**Lmod3 (Leiomodin-3), Rattus norvegicus [D4A871]**

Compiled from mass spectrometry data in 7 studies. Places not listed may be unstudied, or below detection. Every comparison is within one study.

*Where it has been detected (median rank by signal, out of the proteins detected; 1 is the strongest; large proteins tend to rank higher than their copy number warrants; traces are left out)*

  plantaris muscle [rank 660 of 1100 (1 study)]
  skeletal muscle [rank 1200 of 3400 (1 study)]
  heart [rank 3700 of 6500 (2 studies, 3100 to 4300)]

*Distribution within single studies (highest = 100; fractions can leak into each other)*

  skeletal muscle 100

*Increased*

  1 day of differentiation vs undifferentiated myoblasts, in membrane-enriched fraction of rat L6 myoblast cell line differentiated into myotubes: 1.3× (n=3)
  3 days of differentiation vs undifferentiated myoblasts, in membrane-enriched fraction of rat L6 myoblast cell line differentiated into myotubes: 1.8× (n=3)
  7-day myotubes vs undifferentiated myoblasts, in membrane-enriched fraction of rat L6 myoblast cell line differentiated into myotubes: 2.3× (n=3)

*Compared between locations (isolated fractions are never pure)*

  synaptic vesicle fraction vs synaptosome fraction, in Rattus norvegicus brain: 12× higher (n=3)
  defect callus with scaffold vs contralateral bone, diabetic rats, 21 days, in femoral bone tissue of rats: 1.9× higher (n=4)
  leg muscle vs kidney, in Rattus norvegicus: quantified only in leg muscle (n=4)